**cox5aa, Cytochrome c oxidase subunit 5A, mitochondrial in Danio rerio [Q4VBU7]**

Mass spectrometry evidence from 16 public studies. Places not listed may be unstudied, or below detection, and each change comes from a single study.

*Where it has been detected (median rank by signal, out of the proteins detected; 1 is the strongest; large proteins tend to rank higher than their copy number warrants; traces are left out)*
- larval trunk; no. 130 of 5700 (1 study)
- heart atrium; no. 52 of 830 (1 study)
- ventricle; no. 140 of 5000 (1 study)
- endothelial cells; no. 89 of 2000 (1 study)
- atrium; no. 170 of 5300 (1 study)
- heart; no. 89 of 1200 (1 study)
- medulla oblongata; no. 150 of 580 (1 study)
- tectum and habenula; no. 190 of 720 (1 study)
- telencephalon; no. 210 of 700 (1 study)
- liver; no. 610 of 5200 (1 study)
- eye; no. 460 of 1700 (2 studies, 300 to 630)
- larva; no. 440 of 1300 (1 study)
- sperm; no. 880 of 4700 (1 study)
- embryo; no. 440 of 1000 (2 studies, 180 to 710)
- PAC2 cells; no. 1900 of 6400 (1 study)
- gastrointestinal tract; no. 1200 of 1700 (1 study)

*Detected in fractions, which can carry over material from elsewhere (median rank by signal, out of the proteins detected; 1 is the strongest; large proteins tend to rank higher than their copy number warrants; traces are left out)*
- skeletal muscle, mitochondria; no. 94 of 1100 (1 study)
- retina photoreceptors, outer segments; no. 140 of 1000 (1 study)